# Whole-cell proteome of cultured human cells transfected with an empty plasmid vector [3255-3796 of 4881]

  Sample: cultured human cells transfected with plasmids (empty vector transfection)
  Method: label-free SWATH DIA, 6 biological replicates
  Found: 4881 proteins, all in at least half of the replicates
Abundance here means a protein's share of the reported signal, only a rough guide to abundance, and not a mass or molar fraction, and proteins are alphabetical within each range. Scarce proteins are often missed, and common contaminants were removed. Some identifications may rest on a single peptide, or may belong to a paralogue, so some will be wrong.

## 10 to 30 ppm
ABCF3 (ATP-binding cassette sub-family F member 3); ABLIM1 (Actin-binding LIM protein 1); ACAP1 (Arf-GAP with coiled-coil, ANK repeat and PH domain-containing protein 1); ADAM10 (Disintegrin and metalloproteinase domain-containing protein 10); AGTRAP (Type-1 angiotensin II receptor-associated protein); APIP (Methylthioribulose-1-phosphate dehydratase); ARIH1 (E3 ubiquitin-protein ligase ARIH1); ASCC2 (Activating signal cointegrator 1 complex subunit 2); BRAP (BRCA1-associated protein); BTK (Tyrosine-protein kinase BTK); C9orf78 (Splicing factor C9orf78); CDC23 (Cell division cycle protein 23 homolog); CDK11B (Cyclin-dependent kinase 11B); COMMD4 (COMM domain-containing protein 4); CRTC2 (CREB-regulated transcription coactivator 2); DLGAP4 (Disks large-associated protein 4); DOLPP1 (Dolichyldiphosphatase 1); EHBP1L1 (EH domain-binding protein 1-like protein 1); EIF3C (Eukaryotic translation initiation factor 3 subunit C); EXOSC3 (Exosome complex component RRP40); FKBP15 (FK506-binding protein 15); FMC1 (Protein FMC1 homolog); FNBP4 (Formin-binding protein 4); GK (Glycerol kinase); GNG4 (Guanine nucleotide-binding protein G(I)/G(S)/G(O) subunit gamma-4); GNPAT (Dihydroxyacetone phosphate acyltransferase); IKBKB (Inhibitor of nuclear factor kappa-B kinase subunit beta).
IRGQ (Immunity-related GTPase family Q protein); KDM2B (Lysine-specific demethylase 2B); KIF18B (Kinesin-like protein KIF18B); KIFC1 (Kinesin-like protein KIFC1); LIN28B (Protein lin-28 homolog B); MRPL34 (Large ribosomal subunit protein bL34m); NT5C3A (Cytosolic 5'-nucleotidase 3A); OAS2 (2'-5'-oligoadenylate synthase 2); PAXIP1 (PAX-interacting protein 1); PLIN2 (Perilipin-2); POLR3B (DNA-directed RNA polymerase III subunit RPC2); POLR3C (DNA-directed RNA polymerase III subunit RPC3); PPFIBP1 (Liprin-beta-1); PPP1R3E (Protein phosphatase 1 regulatory subunit 3E); RPF1 (Ribosome production factor 1); RUFY1 (RUN and FYVE domain-containing protein 1); SERPINB1 (Leukocyte elastase inhibitor); SIRT3 (NAD-dependent protein deacetylase sirtuin-3, mitochondrial); SLC25A20 (Mitochondrial carnitine/acylcarnitine carrier protein); SRXN1 (Sulfiredoxin-1); ST14 (Suppressor of tumorigenicity 14 protein); STX17 (Syntaxin-17); TAP2 (Antigen peptide transporter 2); TIMM22 (Mitochondrial import inner membrane translocase subunit Tim22); TOMM5 (Mitochondrial import receptor subunit TOM5 homolog); TOR1A (Torsin-1A); TTI1 (TELO2-interacting protein 1 homolog).
TTYH3 (Protein tweety homolog 3); TUBGCP4 (Gamma-tubulin complex component 4); UNG (Uracil-DNA glycosylase); USP11 (Ubiquitin carboxyl-terminal hydrolase 11); VAV1 (Proto-oncogene vav); ZNF512 (Zinc finger protein 512); ZNF687 (Zinc finger protein 687).

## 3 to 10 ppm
AAK1 (AP2-associated protein kinase 1); ABHD12 (Lysophosphatidylserine lipase ABHD12); ABHD16A (Phosphatidylserine lipase ABHD16A); ABI1 (Abl interactor 1); ACAD8 (Isobutyryl-CoA dehydrogenase, mitochondrial); ACSL1 (Long-chain-fatty-acid--CoA ligase 1); ACTR6 (Actin-related protein 6); ADO (2-aminoethanethiol dioxygenase); AFG2B (ATPase family gene 2 protein homolog B); AGO1 (Protein argonaute-1); AGO2 (Protein argonaute-2); AK6 (Adenylate kinase isoenzyme 6); ALKBH5 (RNA demethylase ALKBH5); ANAPC1 (Anaphase-promoting complex subunit 1); ANAPC16 (Anaphase-promoting complex subunit 16); ANK3 (Ankyrin-3); ANKRD13A (Ankyrin repeat domain-containing protein 13A); ANKRD28 (Serine/threonine-protein phosphatase 6 regulatory ankyrin repeat subunit A).
ANKZF1 (tRNA endonuclease ANKZF1); APOD (Apolipoprotein D); ARAP1 (Arf-GAP with Rho-GAP domain, ANK repeat and PH domain-containing protein 1); ARAP3 (Arf-GAP with Rho-GAP domain, ANK repeat and PH domain-containing protein 3); ARFGEF1 (Brefeldin A-inhibited guanine nucleotide-exchange protein 1); ARG2 (Arginase-2, mitochondrial); ARHGAP32 (Rho GTPase-activating protein 32); ARHGAP45 (Rho GTPase-activating protein 45); ARHGEF10L (Rho guanine nucleotide exchange factor 10-like protein); ARHGEF2 (Rho guanine nucleotide exchange factor 2); ARMCX3 (Armadillo repeat-containing X-linked protein 3); ARMH3 (Armadillo-like helical domain-containing protein 3); ARRB2 (Beta-arrestin-2); ASH2L (Set1/Ash2 histone methyltransferase complex subunit ASH2); ASMTL (Probable bifunctional dTTP/UTP pyrophosphatase/methyltransferase protein); ATAD2 (ATPase family AAA domain-containing protein 2); ATG4B (Cysteine protease ATG4B); ATG5 (Autophagy protein 5).
ATL3 (Atlastin-3); ATM (Serine-protein kinase ATM); ATP1A2 (Sodium/potassium-transporting ATPase subunit alpha-2); ATP6V0A2 (V-type proton ATPase 116 kDa subunit a 2); ATP6V0A4 (V-type proton ATPase 116 kDa subunit a 4); ATP6V1F (V-type proton ATPase subunit F); ATXN3 (Ataxin-3); AUP1 (Lipid droplet-regulating VLDL assembly factor AUP1); BAIAP2L1 (BAR/IMD domain-containing adapter protein 2-like 1); BCL7C (B-cell CLL/lymphoma 7 protein family member C); BNIP1 (Vesicle transport protein SEC20); BORCS6 (BLOC-1-related complex subunit 6); BPGM (Bisphosphoglycerate mutase); BPHL (Serine hydrolase BPHL); BRAT1 (Integrator complex assembly factor BRAT1); BRD1 (Bromodomain-containing protein 1); BTAF1 (TATA-binding protein-associated factor 172); C17orf75 (Protein Njmu-R1).
C2 (Complement C2); C8orf82 (UPF0598 protein C8orf82); CAMK1 (Calcium/calmodulin-dependent protein kinase type 1); CAMK4 (Calcium/calmodulin-dependent protein kinase type IV); CAPN7 (Calpain-7); CAPZA2 (F-actin-capping protein subunit alpha-2); CARNMT1 (Carnosine N-methyltransferase); CARS2 (Probable cysteine--tRNA ligase, mitochondrial); CASK (Peripheral plasma membrane protein CASK); CASP1 (Caspase-1); CASP3 (Caspase-3); CCDC59 (Thyroid transcription factor 1-associated protein 26); CCDC86 (Coiled-coil domain-containing protein 86); CCDC91 (Coiled-coil domain-containing protein 91); CCNH (Cyclin-H); CD74 (HLA class II histocompatibility antigen gamma chain); CD9 (CD9 antigen); CDH17 (Cadherin-17).
CDK12 (Cyclin-dependent kinase 12); CDR2L (Cerebellar degeneration-related protein 2-like); CFAP36 (Cilia- and flagella-associated protein 36); CFH (Complement factor H); CGN (Cingulin); CHCHD4 (Mitochondrial intermembrane space import and assembly protein 40); CHCHD6 (MICOS complex subunit MIC25); CHMP1A (Charged multivesicular body protein 1a); CHMP6 (Charged multivesicular body protein 6); CHTF18 (Chromosome transmission fidelity protein 18 homolog); CIAO2A (Cytosolic iron-sulfur assembly component 2A); CNOT10 (CCR4-NOT transcription complex subunit 10); CNOT7 (CCR4-NOT transcription complex subunit 7); COA7 (Cytochrome c oxidase assembly factor 7); COG5 (Conserved oligomeric Golgi complex subunit 5); COG8 (Conserved oligomeric Golgi complex subunit 8); COMMD2 (COMM domain-containing protein 2); COMMD5 (COMM domain-containing protein 5).
COQ5 (2-methoxy-6-polyprenyl-1,4-benzoquinol methylase, mitochondrial); COQ8B (Atypical kinase COQ8B, mitochondrial); CORO7 (Coronin-7); COX11 (Cytochrome c oxidase assembly protein COX11, mitochondrial); CPN2 (Carboxypeptidase N subunit 2); CPNE8 (Copine-8); CRBN (Protein cereblon); CRLF3 (Cytokine receptor-like factor 3); CRYBG1 (Beta/gamma crystallin domain-containing protein 1); CRYL1 (Lambda-crystallin homolog); CTDP1 (RNA polymerase II subunit A C-terminal domain phosphatase); CTTNBP2NL (CTTNBP2 N-terminal-like protein); CTU2 (Cytoplasmic tRNA 2-thiolation protein 2); CUL4A (Cullin-4A); DDX60 (Probable ATP-dependent RNA helicase DDX60); DENND2B (DENN domain-containing protein 2B); DENND4A (C-myc promoter-binding protein); DHRS4 (Dehydrogenase/reductase SDR family member 4).
DMWD (Dystrophia myotonica WD repeat-containing protein); DNAJC21 (DnaJ homolog subfamily C member 21); DOCK11 (Dedicator of cytokinesis protein 11); DOCK2 (Dedicator of cytokinesis protein 2); DOCK9 (Dedicator of cytokinesis protein 9); DPCD (Protein DPCD); DPH2 (2-(3-amino-3-carboxypropyl)histidine synthase subunit 2); DROSHA (Ribonuclease 3); DST (Dystonin); DUS1L (tRNA-dihydrouridine(16/17) synthase [NAD(P)(+)]-like); DUS3L (tRNA-dihydrouridine(47) synthase [NAD(P)(+)]-like); DYNC1LI2 (Cytoplasmic dynein 1 light intermediate chain 2); DYRK1A (Dual specificity tyrosine-phosphorylation-regulated kinase 1A); DYRK2 (Dual specificity tyrosine-phosphorylation-regulated kinase 2); EFEMP1 (EGF-containing fibulin-like extracellular matrix protein 1); EHMT2 (Histone-lysine N-methyltransferase EHMT2); EIF1AD (Probable RNA-binding protein EIF1AD); EIF2S3B (Eukaryotic translation initiation factor 2 subunit 3B).
ELOF1 (Transcription elongation factor 1 homolog); EMC4 (ER membrane protein complex subunit 4); EP400 (E1A-binding protein p400); EPDR1 (Mammalian ependymin-related protein 1); EPN1 (Epsin-1); EPS15 (Epidermal growth factor receptor substrate 15); ERBB2 (Receptor tyrosine-protein kinase erbB-2); ERGIC2 (Endoplasmic reticulum-Golgi intermediate compartment protein 2); EXOC6 (Exocyst complex component 6); EXOC6B (Exocyst complex component 6B); FAM120B (Constitutive coactivator of peroxisome proliferator-activated receptor gamma); FAM83B (Protein FAM83B); FAM83G (Protein FAM83G); FARS2 (Phenylalanine--tRNA ligase, mitochondrial); FBXL18 (F-box/LRR-repeat protein 18); FBXO30 (F-box only protein 30); FCF1 (rRNA-processing protein FCF1 homolog); FEM1B (Protein fem-1 homolog B).
FHL2 (Four and a half LIM domains protein 2); FNTB (Protein farnesyltransferase subunit beta); FOXK2 (Forkhead box protein K2); FRK (Tyrosine-protein kinase FRK); FRYL (Protein furry homolog-like); FTH1 (Ferritin heavy chain); FYCO1 (FYVE and coiled-coil domain-containing protein 1); FYTTD1 (UAP56-interacting factor); GALNS (N-acetylgalactosamine-6-sulfatase); GATAD1 (GATA zinc finger domain-containing protein 1); GATC (Glutamyl-tRNA(Gln) amidotransferase subunit C, mitochondrial); GATD1 (Glutamine amidotransferase-like class 1 domain-containing protein 1); GATM (Glycine amidinotransferase, mitochondrial); GBE1 (1,4-alpha-glucan-branching enzyme); GCFC2 (Intron Large complex component GCFC2); GCHFR (GTP cyclohydrolase 1 feedback regulatory protein); GEMIN6 (Gem-associated protein 6); GFER (FAD-linked sulfhydryl oxidase ALR).
GGPS1 (Geranylgeranyl pyrophosphate synthase); GNL3L (Guanine nucleotide-binding protein-like 3-like protein); GPALPP1 (GPALPP motifs-containing protein 1); GPATCH8 (G patch domain-containing protein 8); GPC1 (Glypican-1); GRPEL2 (GrpE protein homolog 2, mitochondrial); GTF2H4 (General transcription factor IIH subunit 4); H2AC6 (Histone H2A type 1-C); HAO2 (2-Hydroxyacid oxidase 2); HDAC7 (Histone deacetylase 7); HDHD2 (Haloacid dehalogenase-like hydrolase domain-containing protein 2); HEXIM1 (Protein HEXIM1); HGH1 (Protein HGH1 homolog); HIGD2A (HIG1 domain family member 2A, mitochondrial); HIRA (Protein HIRA); HLA-E (HLA class I histocompatibility antigen, alpha chain E); HLTF (Helicase-like transcription factor); HMG20A (High mobility group protein 20A).
HOOK1 (Protein Hook homolog 1); HPD (4-hydroxyphenylpyruvate dioxygenase); HS2ST1 (Heparan sulfate 2-O-sulfotransferase 1); HSBP1 (Heat shock factor-binding protein 1); HSDL1 (Inactive hydroxysteroid dehydrogenase-like protein 1); HSF1 (Heat shock factor protein 1); HSPG2 (Basement membrane-specific heparan sulfate proteoglycan core protein); HYI (Putative hydroxypyruvate isomerase); IFRD2 (Interferon-related developmental regulator 2); IGBP1 (Immunoglobulin-binding protein 1); IGSF3 (Immunoglobulin superfamily member 3); INPP4A (Inositol polyphosphate-4-phosphatase type I A); INTS14 (Integrator complex subunit 14); INTS7 (Integrator complex subunit 7); ITGA6 (Integrin alpha-6); KAT7 (Histone acetyltransferase KAT7); KATNAL1 (Katanin p60 ATPase-containing subunit A-like 1); KCMF1 (E3 ubiquitin-protein ligase KCMF1).
KDELR1 (ER lumen protein-retaining receptor 1); KGD4 (Alpha-ketoglutarate dehydrogenase component 4); KIF14 (Kinesin-like protein KIF14); KIF1A (Kinesin-like protein KIF1A); KLC4 (Kinesin light chain 4); KMT2A (Histone-lysine N-methyltransferase 2A); KRTCAP2 (Dolichyl-diphosphooligosaccharide--protein glycosyltransferase subunit KCP2); LANCL2 (LanC-like protein 2); LDAH (Lipid droplet-associated hydrolase); LEO1 (RNA polymerase-associated protein LEO1); LMAN2L (VIP36-like protein); LMF2 (Lipase maturation factor 2); LTV1 (Protein LTV1 homolog); LYRM4 (LYR motif-containing protein 4); LYST (Lysosomal-trafficking regulator); MAN2C1 (Alpha-mannosidase 2C1); MAP1LC3B (Microtubule-associated protein 1 light chain 3 beta); MAP2 (Microtubule-associated protein 2).
MAP2K2 (Dual specificity mitogen-activated protein kinase kinase 2); MAP3K14 (Mitogen-activated protein kinase kinase kinase 14); MAP3K6 (Mitogen-activated protein kinase kinase kinase 6); MAPK12 (Mitogen-activated protein kinase 12); MAPK13 (Mitogen-activated protein kinase 13); MAPT (Microtubule-associated protein tau); MAU2 (MAU2 chromatid cohesion factor homolog); MAX (Protein max); MBLAC2 (Acyl-coenzyme A thioesterase MBLAC2); MBOAT7 (Membrane-bound acylglycerophosphatidylinositol O-acyltransferase MBOAT7); MCCC1 (Methylcrotonoyl-CoA carboxylase subunit alpha, mitochondrial); MCM3AP (Germinal-center associated nuclear protein); MECR (Enoyl-[acyl-carrier-protein] reductase, mitochondrial); MED30 (Mediator of RNA polymerase II transcription subunit 30); MEN1 (Menin); METTL26 (Methyltransferase-like 26); MICU1 (Calcium uptake protein 1, mitochondrial); MISP (Mitotic interactor and substrate of PLK1).
MLLT1 (Protein ENL); MLYCD (Malonyl-CoA decarboxylase, mitochondrial); MMP9 (Matrix metalloproteinase-9); MOCOS (Molybdenum cofactor sulfurase); MPV17 (Mitochondrial inner membrane protein Mpv17); MPZL2 (Myelin protein zero-like protein 2); MRM3 (rRNA methyltransferase 3, mitochondrial); MRPL20 (Large ribosomal subunit protein bL20m); MRPL33 (Large ribosomal subunit protein bL33m); MRPL52 (Large ribosomal subunit protein mL52); MRPS11 (Small ribosomal subunit protein uS11m); MT-ND3 (NADH-ubiquinone oxidoreductase chain 3); MTARC1 (Mitochondrial amidoxime-reducing component 1); MTFR1 (Mitochondrial fission regulator 1); MTG1 (Mitochondrial ribosome-associated GTPase 1); MTM1 (Myotubularin); MTR (Methionine synthase); MVP (Major vault protein).
NACC1 (Nucleus accumbens-associated protein 1); NADK (NAD kinase); NBAS (NBAS subunit of NRZ tethering complex); NCBP3 (Nuclear cap-binding protein subunit 3); NCOR1 (Nuclear receptor corepressor 1); NDUFS4 (NADH dehydrogenase [ubiquinone] iron-sulfur protein 4, mitochondrial); NEDD1 (Protein NEDD1); NEFL (Neurofilament light polypeptide); NID1 (Nidogen-1); NMT2 (Glycylpeptide N-tetradecanoyltransferase 2); NPEPL1 (Probable aminopeptidase NPEPL1); NPL (N-acetylneuraminate lyase); NSMCE4A (Non-structural maintenance of chromosomes element 4 homolog A); NT5C (5'(3')-deoxyribonucleotidase, cytosolic type); NT5C3B (7-methylguanosine phosphate-specific 5'-nucleotidase); NT5DC3 (5'-nucleotidase domain-containing protein 3); NUB1 (NEDD8 ultimate buster 1); NUDCD3 (NudC domain-containing protein 3).
NUDT1 (Oxidized purine nucleoside triphosphate hydrolase); NUDT12 (NAD-capped RNA hydrolase NUDT12); NUMB (Protein numb homolog); NUP42 (Nucleoporin NUP42); NUS1 (Dehydrodolichyl diphosphate synthase complex subunit NUS1); OCRL (Inositol polyphosphate 5-phosphatase OCRL); ODR4 (Protein odr-4 homolog); OSBPL7 (Oxysterol-binding protein-related protein 7); OSGEPL1 (tRNA N6-adenosine threonylcarbamoyltransferase, mitochondrial); OSTF1 (Osteoclast-stimulating factor 1); OTULINL (Inactive ubiquitin thioesterase OTULINL); PABIR2 (PABIR family member 2); PAM16 (Mitochondrial import inner membrane translocase subunit TIM16); PANK2 (Pantothenate kinase 2, mitochondrial); PANK4 (4'-phosphopantetheine phosphatase); PARD3 (Partitioning defective 3 homolog); PARP2 (Poly [ADP-ribose] polymerase 2); PARS2 (Probable proline--tRNA ligase, mitochondrial).
PCF11 (Pre-mRNA cleavage complex 2 protein Pcf11); PCID2 (PCI domain-containing protein 2); PCIF1 (mRNA (2'-O-methyladenosine-N(6)-)-methyltransferase); PDCD2 (Programmed cell death protein 2); PDLIM3 (PDZ and LIM domain protein 3); PDLIM4 (PDZ and LIM domain protein 4); PDRG1 (p53 and DNA damage-regulated protein 1); PECAM1 (Platelet endothelial cell adhesion molecule); PEX19 (Peroxisomal biogenesis factor 19); PHAX (Phosphorylated adapter RNA export protein); PHF10 (PHD finger protein 10); PHF14 (PHD finger protein 14); PI4K2A (Phosphatidylinositol 4-kinase type 2-alpha); PIGU (GPI-anchor transamidase component PIGU); PIK3C2A (Phosphatidylinositol 4-phosphate 3-kinase C2 domain-containing subunit alpha); PIK3R1 (Phosphatidylinositol 3-kinase regulatory subunit alpha); PIK3R4 (Phosphoinositide 3-kinase regulatory subunit 4); PIP4K2A (Phosphatidylinositol 5-phosphate 4-kinase type-2 alpha).
PLCB3 (1-phosphatidylinositol 4,5-bisphosphate phosphodiesterase beta-3); PLXNB2 (Plexin-B2); PMF1 (Polyamine-modulated factor 1); PML (Protein PML); PODXL2 (Podocalyxin-like protein 2); POLR1F (DNA-directed RNA polymerase I subunit RPA43); PON2 (Serum paraoxonase/arylesterase 2); PPARG (Peroxisome proliferator-activated receptor gamma); PPP1R13L (RelA-associated inhibitor); PPP1R21 (Protein phosphatase 1 regulatory subunit 21); PPP2CB (Serine/threonine-protein phosphatase 2A catalytic subunit beta isoform); PPP2R5E (Serine/threonine-protein phosphatase 2A 56 kDa regulatory subunit epsilon isoform); PPP4R1 (Serine/threonine-protein phosphatase 4 regulatory subunit 1); PRAF2 (PRA1 family protein 2); PRKAA1 (5'-AMP-activated protein kinase catalytic subunit alpha-1); PRKAA2 (5'-AMP-activated protein kinase catalytic subunit alpha-2); PRKCA (Protein kinase C alpha type); PRKCB (Protein kinase C beta type).
PRUNE1 (Exopolyphosphatase PRUNE1); PTGR3 (Prostaglandin reductase 3); PTPN2 (Tyrosine-protein phosphatase non-receptor type 2); PVR (Poliovirus receptor); PXK (PX domain-containing protein kinase-like protein); PXMP2 (Peroxisomal membrane protein 2); PXN (Paxillin); PYM1 (Partner of Y14 and mago); QPCTL (Glutaminyl-peptide cyclotransferase-like protein); QPRT (Nicotinate-nucleotide pyrophosphorylase [carboxylating]); R3HCC1 (R3H and coiled-coil domain-containing protein 1); RAB23 (Ras-related protein Rab-23); RAB24 (Ras-related protein Rab-24); RAB25 (Ras-related protein Rab-25); RAB3D (Ras-related protein Rab-3D); RABGAP1 (Rab GTPase-activating protein 1); RANBP9 (Ran-binding protein 9); RAPH1 (Ras-associated and pleckstrin homology domains-containing protein 1).
RASA3 (Ras GTPase-activating protein 3); RBBP6 (E3 ubiquitin-protein ligase RBBP6); RBM27 (RNA-binding protein 27); RBM4B (RNA-binding protein 4B); RBMX2 (RNA-binding motif protein, X-linked 2); RBMXL1 (RNA binding motif protein, X-linked-like-1); RBPJ (Recombining binding protein suppressor of hairless); RCE1 (CAAX prenyl protease 2); RGS12 (Regulator of G-protein signaling 12); RHOG (Rho-related GTP-binding protein RhoG); RINT1 (RAD50-interacting protein 1); RNF181 (E3 ubiquitin-protein ligase RNF181); RNF214 (RING finger protein 214); RRAS2 (Ras-related protein R-Ras2); RSBN1 (Lysine-specific demethylase 9); RUSF1 (RUS family member 1); RWDD1 (RWD domain-containing protein 1); RWDD4 (RWD domain-containing protein 4).
S100A14 (Protein S100-A14); SAMD1 (Sterile alpha motif domain-containing protein 1); SASH1 (SAM and SH3 domain-containing protein 1); SBNO1 (Protein strawberry notch homolog 1); SCAF1 (Splicing factor, arginine/serine-rich 19); SCYL2 (SCY1-like protein 2); SDHC (Succinate dehydrogenase cytochrome b560 subunit, mitochondrial); SEC61G (Protein transport protein Sec61 subunit gamma); SEL1L (Protein sel-1 homolog 1); SELENBP1 (Methanethiol oxidase); SELENOM (Selenoprotein M); SEPHS2 (Selenide, water dikinase 2); SERINC1 (Serine incorporator 1); SETDB1 (Histone-lysine N-methyltransferase SETDB1); SFSWAP (Splicing factor, suppressor of white-apricot homolog); SFXN3 (Sideroflexin-3); SGTB (Small glutamine-rich tetratricopeptide repeat-containing protein beta); SH3BGRL2 (SH3 domain-binding glutamic acid-rich-like protein 2).
SH3PXD2A (SH3 and PX domain-containing protein 2A); SHOC2 (Leucine-rich repeat protein SHOC-2); SHROOM3 (Protein Shroom3); SIPA1L1 (Signal-induced proliferation-associated 1-like protein 1); SLC29A1 (Equilibrative nucleoside transporter 1); SLC30A1 (Proton-coupled zinc antiporter SLC30A1); SLC30A7 (Zinc transporter 7); SLC38A1 (Sodium-coupled neutral amino acid symporter 1); SLC4A7 (Sodium bicarbonate cotransporter 3); SMARCA2 (SWI/SNF-related matrix-associated actin-dependent regulator of chromatin subfamily A member 2); SMC6 (Structural maintenance of chromosomes protein 6); SMG1 (Serine/threonine-protein kinase SMG1); SMPD4 (Sphingomyelin phosphodiesterase 4); SMTN (Smoothelin); SNAP23 (Synaptosomal-associated protein 23); SNF8 (Vacuolar-sorting protein SNF8); SNX17 (Sorting nexin-17); SNX4 (Sorting nexin-4).
SP1 (Transcription factor Sp1); SPAG5 (Sperm-associated antigen 5); SPAG7 (Sperm-associated antigen 7); SPCS1 (Signal peptidase complex subunit 1); SPINK4 (Serine protease inhibitor Kazal-type 4); SPIRE1 (Protein spire homolog 1); SPNS1 (Protein spinster homolog 1); SPTA1 (Spectrin alpha chain, erythrocytic 1); SQLE (Squalene monooxygenase); SRCAP (Helicase SRCAP); SRFBP1 (Serum response factor-binding protein 1); SRPK2 (SRSF protein kinase 2); SRSF4 (Serine/arginine-rich splicing factor 4); STARD10 (START domain-containing protein 10); STAT3 (Signal transducer and activator of transcription 3); STK39 (STE20/SPS1-related proline-alanine-rich protein kinase); STX4 (Syntaxin-4); SUPT3H (Transcription initiation protein SPT3 homolog).
SUZ12 (Polycomb protein SUZ12); TAF10 (Transcription initiation factor TFIID subunit 10); TAF2 (Transcription initiation factor TFIID subunit 2); TAF6 (Transcription initiation factor TFIID subunit 6); TAF6L (TAF6-like RNA polymerase II p300/CBP-associated factor-associated factor 65 kDa subunit 6L); TAF9B (Transcription initiation factor TFIID subunit 9B); TAMM41 (Phosphatidate cytidylyltransferase, mitochondrial); TBCC (Tubulin-specific chaperone C); TDP2 (Tyrosyl-DNA phosphodiesterase 2); TERF2IP (Telomeric repeat-binding factor 2-interacting protein 1); TEX264 (Testis-expressed protein 264); TGS1 (Trimethylguanosine synthase); TIMELESS (Protein timeless homolog); TIMM10 (Mitochondrial import inner membrane translocase subunit Tim10); TIMM21 (Mitochondrial import inner membrane translocase subunit Tim21); TJP2 (Tight junction protein 2); TLN2 (Talin-2); TMCO6 (Transmembrane and coiled-coil domain-containing protein 6).
TMEM147 (BOS complex subunit TMEM147); TMEM165 (Putative divalent cation/proton antiporter TMEM165); TMEM230 (Transmembrane protein 230); TMEM30A (Cell cycle control protein 50A); TMEM9 (Proton-transporting V-type ATPase complex assembly regulator TMEM9); TMTC3 (Protein O-mannosyl-transferase TMTC3); TMUB1 (Transmembrane and ubiquitin-like domain-containing protein 1); TNPO2 (Transportin-2); TOX4 (TOX high mobility group box family member 4); TRAPPC5 (Trafficking protein particle complex subunit 5); TRIAP1 (TP53-regulated inhibitor of apoptosis 1); TRIM2 (Tripartite motif-containing protein 2); TRIM21 (E3 ubiquitin-protein ligase TRIM21); TRIM24 (Transcription intermediary factor 1-alpha); TRIP10 (Cdc42-interacting protein 4); TRIP6 (Thyroid receptor-interacting protein 6); TRPT1 (tRNA 2'-phosphotransferase 1); TTC27 (Tetratricopeptide repeat protein 27).
TTC9C (Tetratricopeptide repeat protein 9C); TTK (Dual specificity protein kinase TTK); TTLL7 (Tubulin polyglutamylase TTLL7); TXNDC9 (Thioredoxin domain-containing protein 9); TXNRD2 (Thioredoxin reductase 2, mitochondrial); TYMP (Thymidine phosphorylase); UBE2R2 (Ubiquitin-conjugating enzyme E2 R2); UBL5 (Ubiquitin-like protein 5); UBXN6 (UBX domain-containing protein 6); UQCC2 (Ubiquinol-cytochrome c reductase complex assembly factor 2); UQCR11 (Cytochrome b-c1 complex subunit 10); VASP (Vasodilator-stimulated phosphoprotein); VIL1 (Villin-1); VPS18 (Vacuolar protein sorting-associated protein 18 homolog); VRK3 (Serine/threonine-protein kinase VRK3); WARS2 (Tryptophan--tRNA ligase, mitochondrial); WASHC3 (WASH complex subunit 3); WBP2 (WW domain-binding protein 2).
WBP4 (WW domain-binding protein 4); WDR41 (WD repeat-containing protein 41); XIAP (E3 ubiquitin-protein ligase XIAP); YEATS2 (YEATS domain-containing protein 2); YES1 (Tyrosine-protein kinase Yes); ZBTB21 (Zinc finger and BTB domain-containing protein 21); ZC3H18 (Zinc finger CCCH domain-containing protein 18); ZFPL1 (Zinc finger protein-like 1); ZMYM4 (Zinc finger MYM-type protein 4); ZMYND8 (MYND-type zinc finger-containing chromatin reader ZMYND8); ZNF280C (Zinc finger protein 280C); ZNF593 (Zinc finger protein 593); ZNF622 (Cytoplasmic 60S subunit biogenesis factor ZNF622).